Title: Danio rerio psmd7 – 26S proteasome non-ATPase regulatory subunit 7 [Q7ZYX7]

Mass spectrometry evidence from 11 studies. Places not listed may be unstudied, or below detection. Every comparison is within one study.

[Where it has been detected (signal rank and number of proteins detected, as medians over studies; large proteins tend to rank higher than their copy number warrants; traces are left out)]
- PAC2 cells	#420 of 6400 (1 study)
- larval trunk	#890 of 5700 (1 study)
- sperm	#850 of 4700 (1 study)
- atrium	#930 of 5300 (1 study)
- ventricle	#910 of 5000 (1 study)
- endothelial cells	#650 of 2000 (1 study)
- gastrointestinal tract	#630 of 1700 (1 study)
- testis	#520 of 1100 (1 study)
- embryo	#980 of 3800 (1 study)
- eye	#1100 of 2700 (1 study)
- heart	#790 of 1200 (1 study)
- liver	#1800 of 5200 (1 study)